== Homo sapiens DNA dC->dU-editing enzyme APOBEC-3C (APOBEC3C) (entries 1 to 230 of 461) ==

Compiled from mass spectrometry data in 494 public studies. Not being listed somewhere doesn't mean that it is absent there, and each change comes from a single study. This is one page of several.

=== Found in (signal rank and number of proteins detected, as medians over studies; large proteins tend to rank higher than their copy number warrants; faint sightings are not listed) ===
colorectal cancer organoids [no. 740 of 6400 (1 study)]
OV231 cells [no. 840 of 7200 (1 study)]
SK-HEP-1 cells [no. 630 of 3600 (1 study)]
OV81.2 cells [no. 1000 of 7200 (1 study)]
PC-3 cells [no. 1000 of 5800 (8 studies, middle half 710 to 1200)]
iPSC-derived endothelial cells [no. 1200 of 6700 (1 study)]
CD8+ T cells [no. 660 of 2100 (2 studies, 640 to 670)]
MM.1S cells [no. 1200 of 5900 (7 studies, 750 to 3400)]
H460 cells [no. 1300 of 6500 (1 study)]
IMR-90 cells [no. 1400 of 7500 (1 study)]
chronic lymphocytic leukemia cells [no. 990 of 3800 (3 studies, 840 to 1100)]
HBLAK cells [no. 830 of 2400 (1 study)]
microglia [no. 1500 of 7200 (1 study)]
SK-MEL-147 cells [no. 1600 of 8000 (1 study)]
NCI-H1975 cells [no. 1700 of 7900 (1 study)]
RCC4 cells [no. 1600 of 6300 (1 study)]
RT-112 cells [no. 1000 of 2600 (1 study)]
SD-1 cells [no. 1600 of 5700 (1 study)]
AML blasts [no. 1600 of 5800 (2 studies, 1400 to 1800)]
cytotrophoblast progenitor cells [no. 1200 of 2900 (1 study)]
skin organoid epidermis [no. 1800 of 7100 (1 study)]
AGS cells [no. 1600 of 5300 (3 studies, 1600 to 2000)]
Ewing sarcoma cells [no. 1900 of 7300 (1 study)]
adipose-derived stem cells [no. 1300 of 3100 (1 study)]
mobilized peripheral blood CD34+ cells [no. 2100 of 8300 (1 study)]
HPAC cells [no. 1800 of 6100 (1 study)]
NALM-6 cells [no. 2200 of 8100 (1 study)]
peripheral blood mononuclear cells [no. 1800 of 5900 (2 studies, 1500 to 2200)]
cultured cancer cells [no. 2200 of 8300 (1 study)]
jejunal enteroids [no. 2000 of 6700 (1 study)]
circulating osteoprogenitor cells [no. 1300 of 2900 (1 study)]
leukemic stem/progenitor cells [no. 2200 of 7800 (1 study)]
MelJuSo cells [no. 2000 of 6700 (1 study)]
HMy2.C1R cells [no. 2200 of 7700 (1 study)]
CD8+ CAR-T cells [no. 2000 of 6400 (1 study)]
K562 cells [no. 1900 of 6200 (19 studies, middle half 1500 to 2400)]
HSMM-C3 cells [no. 1600 of 4100 (1 study)]
N/TERT-1 keratinocytes [no. 2100 of 6900 (1 study)]
EGI-1 cells [no. 1900 of 5800 (1 study)]
LP-1 cells [no. 2300 of 8100 (1 study)]
DU145 cells [no. 2000 of 6000 (1 study)]
bone marrow plasma cells [no. 1600 of 3900 (1 study)]
lymphoblastoid cells [no. 1500 of 3600 (2 studies, 1100 to 2000)]
cardiac endothelial cells [no. 2400 of 8400 (1 study)]
HEK293 Flp-In cells [no. 2400 of 8400 (1 study)]
CD34+ bone marrow cells [no. 1700 of 4100 (1 study)]
peripheral blood AML blasts [no. 1900 of 5500 (1 study)]
ovary [no. 1600 of 3600 (2 studies, 1500 to 1600)]
AMO-1 cells [no. 1900 of 5300 (1 study)]
143B cells [no. 1800 of 4500 (1 study)]
coronary artery endothelial cells [no. 1800 of 4800 (1 study)]
lymphoma cell lines [no. 2500 of 9100 (1 study)]
CD4+CCR6+ T cells [no. 1900 of 5000 (1 study)]
Tig120 fibroblasts [no. 1600 of 3500 (1 study)]
N/TERT keratinocytes [no. 1900 of 4700 (1 study)]
amniotic fluid cells [no. 1400 of 2700 (1 study)]
GAMG cells [no. 2300 of 7000 (2 studies, 890 to 3700)]
SW1710 cells [no. 1400 of 2500 (1 study)]
Flp-In 293 cells [no. 2400 of 7700 (1 study)]
CD4+ T cells [no. 2400 of 7700 (2 studies, 1900 to 3000)]
DKFZ-BT40 cells [no. 2100 of 5600 (1 study)]
SCaBER cells [no. 2100 of 5400 (1 study)]
AML cells [no. 2100 of 5400 (2 studies, 1800 to 2300)]
dermal fibroblasts [no. 2200 of 6100 (4 studies, 1600 to 2500)]
VM-Cub-1 cells [no. 1400 of 2400 (1 study)]
glioblastoma primary cells [no. 1600 of 3200 (1 study)]
SK-N-BE(2)-C cells [no. 2000 of 4700 (1 study)]
TEX cells [no. 2400 of 6800 (1 study)]
bone marrow mesenchymal progenitor cells [no. 1700 of 3500 (1 study)]
451Lu cells [no. 1800 of 4000 (1 study)]
T cells [no. 1800 of 3900 (4 studies, 810 to 2500)]
myospheres [no. 1400 of 2500 (1 study)]
dental pulp stem cells [no. 1900 of 4400 (1 study)]
JSQ-3 cells [no. 1700 of 3300 (1 study)]
sperm [no. 2100 of 5000 (3 studies, 1400 to 4600)]
A431 cells [no. 2600 of 8000 (2 studies, 1300 to 3900)]
DLD-1 cells [no. 2100 of 5200 (6 studies, 1500 to 5300)]
skeletal muscle myotubes [no. 1700 of 3400 (2 studies, 1600 to 1900)]
acute myeloid leukemia cells [no. 1900 of 4300 (1 study)]
NT2-D1 cells [no. 2100 of 4800 (1 study)]
HPNE cells [no. 2100 of 4900 (1 study)]
B-ALL cells [no. 1300 of 1800 (1 study)]
diffuse intrinsic pontine glioma cells [no. 1700 of 3300 (1 study)]
tonsil [no. 2100 of 5000 (1 study)]
U-87 MG cells [no. 2600 of 7400 (3 studies, 870 to 4800)]
Ramos cells [no. 2200 of 5500 (2 studies, 1300 to 3200)]
MRC-5 cells [no. 2100 of 4700 (2 studies, 1300 to 2800)]
craniopharyngioma [no. 1800 of 3600 (1 study)]
cardiac fibroblasts [no. 1900 of 3900 (1 study)]
cultured breast cell line [no. 2600 of 6900 (1 study)]
A2780 cells [no. 2700 of 7600 (2 studies, 2100 to 3300)]
liver sinusoidal endothelial cells [no. 2600 of 6800 (1 study)]
intermediate monocytes [no. 2000 of 4100 (1 study)]
cardiac microtissues [no. 1600 of 2800 (1 study)]
BT40 cells [no. 2100 of 4600 (1 study)]
glioblastoma stem cells [no. 1500 of 2500 (1 study)]
peripheral blood leukocytes [no. 2000 of 4100 (1 study)]
UT-7 cells [no. 2400 of 5900 (1 study)]
skin fibroblasts [no. 2100 of 4400 (5 studies, 1300 to 2400)]
soleus muscle [no. 2400 of 5800 (1 study)]
HL-60 cells [no. 2400 of 5700 (3 studies, 1800 to 3000)]
colon cancer cells [no. 2500 of 6100 (1 study)]
SW480 cells [no. 2700 of 6900 (7 studies, 950 to 3900)]
organotypic epidermis [no. 2600 of 6700 (1 study)]
SCC61 cells [no. 1900 of 3300 (1 study)]
PC-3 and PC-3M cells [no. 1700 of 2600 (1 study)]
foreskin fibroblasts [no. 2000 of 3900 (2 studies, 1300 to 2700)]
myotubes [no. 2200 of 4800 (1 study)]
meibomian gland carcinoma cells [no. 2000 of 3800 (1 study)]
podocytes [no. 1600 of 2400 (1 study)]
iPSC-derived macrophages [no. 2400 of 5300 (3 studies, 2400 to 3600)]
A549 cells [no. 2800 of 7500 (12 studies, middle half 2100 to 4000)]
MV4-11 cells [no. 2700 of 6700 (5 studies, 1600 to 4300)]
HT-1080 cells [no. 2700 of 6600 (4 studies, 1500 to 5100)]
C-28/I2 cells [no. 2000 of 3800 (1 study)]
memory T cells [no. 2500 of 5500 (1 study)]
peripheral blood leukemia cells [no. 2500 of 5600 (3 studies, 2000 to 2600)]
MUTZ-3 cells [no. 2100 of 4200 (1 study)]
keratinocytes [no. 2100 of 3900 (4 studies, 1500 to 2600)]
bile duct [no. 2300 of 4600 (1 study)]
HFF-1 cells [no. 2100 of 4000 (3 studies, 1600 to 4900)]
2102Ep cells [no. 1900 of 3200 (1 study)]
BxPC-3 cells [no. 2000 of 3400 (2 studies, 1900 to 2000)]
glioma stem cells [no. 2500 of 5300 (2 studies, 1800 to 3100)]
MO3.13 cells [no. 1900 of 3100 (1 study)]
LM3 cells [no. 2500 of 5300 (1 study)]
A431/CCKBR cells [no. 2000 of 3500 (1 study)]
SiHa cells (Homo sapiens with Human papillomavirus type 16) [no. 2100 of 3900 (1 study)]
thymus [no. 1900 of 3100 (1 study)]
UM-UC-3 cells [no. 2200 of 4100 (2 studies, 1300 to 3200)]
JeKo-1 cells [no. 2600 of 5500 (1 study)]
U2OS cells [no. 2400 of 4700 (11 studies, middle half 1900 to 3300)]
THP-1 macrophages [no. 2500 of 5200 (4 studies, 1900 to 3300)]
MIA PaCa-2 cells [no. 2800 of 6100 (7 studies, 1800 to 4600)]
THP-1 cells (Homo sapiens with Semliki Forest virus) [no. 2500 of 4900 (1 study)]
regulatory T cells [no. 2000 of 3100 (1 study)]
A549 cells (Homo sapiens with Human adenovirus C serotype 5) [no. 2700 of 5600 (1 study)]
colon submucosa/wall [no. 2000 of 3000 (1 study)]
HEL92.1.7 cells [no. 2800 of 5800 (1 study)]
urinary bladder [no. 2400 of 4600 (1 study)]
CD3+ T cells [no. 2000 of 3100 (1 study)]
MEG-01 cells [no. 3100 of 7300 (2 studies, 1600 to 4600)]
mature monocyte-derived dendritic cells (Homo sapiens with human herpesvirus 1) [no. 2200 of 3800 (1 study)]
monocyte-derived macrophages [no. 2600 of 5000 (4 studies, 2200 to 2800)]
OCI-AML5 cells [no. 2800 of 5900 (1 study)]
LPS141 cells [no. 3000 of 6600 (1 study)]
OVCAR-8 cells [no. 2900 of 6000 (1 study)]
macrophages [no. 2200 of 3600 (2 studies, 2100 to 2300)]
hepatic stellate cells [no. 3000 of 6400 (1 study)]
JHOC-5 cells [no. 3100 of 6900 (2 studies, 2600 to 3500)]
monocytes (Homo sapiens with Zika virus) [no. 2000 of 2800 (1 study)]
pancreatic cancer cells [no. 3100 of 7000 (2 studies, 1900 to 4400)]
SNU-C5 cells (Homo sapiens with Escherichia coli) [no. 3600 of 9100 (1 study)]
melanoma [no. 2600 of 4800 (1 study)]
THP-1 cells [no. 2800 of 5500 (10 studies, middle half 2100 to 3200)]
HMC3 cells [no. 3400 of 8100 (2 studies, 1700 to 5000)]
coronary artery smooth muscle cells [no. 2400 of 4000 (1 study)]
MOLT-16 cells [no. 2200 of 3400 (1 study)]
umbilical vein endothelial cells [no. 3000 of 6500 (1 study)]
SIG-M5 cells [no. 2900 of 5800 (1 study)]
mesenchymal stem cells [no. 2700 of 5100 (2 studies, 1300 to 4200)]
bronchial epithelial cells [no. 2300 of 3700 (1 study)]
MRC-5 cells (Homo sapiens with Simian adenovirus Y25 with Severe acute respiratory syndrome coronavirus 2) [no. 2900 of 5900 (1 study)]
brain microvascular endothelial cells [no. 3100 of 6500 (2 studies, 2800 to 3400)]
urothelial cells [no. 3300 of 7500 (1 study)]
HMEC-1 cells [no. 2200 of 3300 (1 study)]
granulosa cells [no. 2800 of 5200 (2 studies, 2500 to 3000)]
cholangiocytes [no. 3300 of 7500 (1 study)]
mature monocyte-derived dendritic cells (Homo sapiens with human herpesvirus 2) [no. 2400 of 3800 (1 study)]
thoracic aorta [no. 3200 of 6800 (1 study)]
OE33 cells [no. 2900 of 5500 (1 study)]
aortic endothelial cells [no. 3600 of 8600 (1 study)]
Huh7 cells [no. 3500 of 8200 (3 studies, 2900 to 5300)]
EOL-1 cells [no. 3000 of 5900 (1 study)]
low-grade serous ovarian cancer cells [no. 2300 of 3400 (1 study)]
SNU-C5 cells [no. 3500 of 8000 (1 study)]
RH36 cells [no. 2500 of 4300 (1 study)]
liver endothelial cells [no. 3600 of 8400 (1 study)]
HEK293T cells [no. 3300 of 7100 (17 studies, middle half 2800 to 4000)]
RS4;11 cells [no. 3000 of 5800 (1 study)]
BE(2)-C cells [no. 3400 of 7400 (1 study)]
Kasumi-1 cells [no. 3000 of 5900 (1 study)]
naive T cells [no. 2900 of 5400 (1 study)]
iPSC-derived astrocytes [no. 3200 of 6800 (4 studies, 2400 to 3700)]
DKFZ-BT66 cells [no. 3000 of 5700 (1 study)]
monocyte-derived mature dendritic cells (Homo sapiens with Human alphaherpesvirus 1) [no. 2500 of 3900 (1 study)]
A549 cells (Homo sapiens with Influenza B virus) [no. 2900 of 5300 (1 study)]
OPM-2 cells [no. 3600 of 8100 (1 study)]
KBM-7 cells [no. 3500 of 7500 (1 study)]
ACHN cells [no. 2300 of 3400 (1 study)]
HCT116 cells [no. 3200 of 6300 (17 studies, middle half 2600 to 4200)]
PNT1A cells [no. 2900 of 5300 (1 study)]
NCI-H660 cells [no. 3900 of 9500 (1 study)]
embryonic stem cells [no. 2900 of 5100 (1 study)]
iPSC-derived cardiomyocytes [no. 3200 of 6400 (4 studies, 2900 to 7200)]
HPAF-II cells [no. 2800 of 4900 (1 study)]
urothelial cells (Homo sapiens with BK polyomavirus) [no. 3500 of 7500 (1 study)]
HEK293 cells [no. 3400 of 6900 (25 studies, middle half 2800 to 3800)]
monocyte-derived mature dendritic cells [no. 2500 of 3900 (1 study)]
A549 cells (Homo sapiens with Influenza A virus) [no. 3500 of 7300 (2 studies, 2200 to 4800)]
mature monocyte-derived dendritic cells [no. 2500 of 3800 (1 study)]
PLB-985 cells [no. 3100 of 5900 (1 study)]
SW620 cells [no. 3300 of 6500 (3 studies, 1800 to 3500)]
imBMEP-A cells [no. 2400 of 3500 (1 study)]
LX-2 cells [no. 3500 of 7300 (2 studies, 2500 to 4600)]
MOLM-13 cells [no. 3200 of 5800 (3 studies, 1300 to 5200)]
glioblastoma cells [no. 3000 of 5400 (4 studies, 1600 to 4800)]
KG-1a cells [no. 3200 of 6000 (1 study)]
A375R cells [no. 3100 of 5600 (1 study)]
HUVEC-CS cells [no. 3200 of 5900 (1 study)]
monocyte-derived mature dendritic cells (Homo sapiens with Human alphaherpesvirus 2) [no. 2600 of 3900 (1 study)]
SUM159PT cells [no. 3100 of 5400 (2 studies, 2500 to 3700)]
lung endothelial cells [no. 3900 of 8500 (1 study)]
CD4+ CAR-T cells [no. 3000 of 5100 (1 study)]
SKM-1 cells [no. 3300 of 6000 (1 study)]
kidney endothelial cells [no. 4000 of 8500 (1 study)]
Jurkat cells [no. 3700 of 7500 (3 studies, 3200 to 4900)]
MOLT-4 cells [no. 3400 of 6100 (1 study)]
lung [no. 4100 of 8800 (3 studies, 3100 to 5100)]
ML-2 cells [no. 3300 of 5800 (1 study)]
RKO cells [no. 3500 of 6600 (4 studies, 2000 to 4800)]
iPS cells [no. 2900 of 4300 (1 study)]
OCI-AML3 cells [no. 2900 of 4300 (3 studies, 1900 to 3000)]
HFFF-TERT fibroblasts (Homo sapiens with Human betaherpesvirus 5) [no. 3400 of 6200 (1 study)]
BJ-5ta cells [no. 3500 of 6400 (1 study)]
induced pluripotent stem cells [no. 3900 of 7900 (8 studies, middle half 3100 to 4300)]
Capan-2 cells [no. 3100 of 4900 (1 study)]
trophectoderm-like cells [no. 4100 of 8600 (1 study)]
rectal cancer [no. 2800 of 4000 (1 study)]
U937 cells [no. 3400 of 5800 (5 studies, 2100 to 4600)]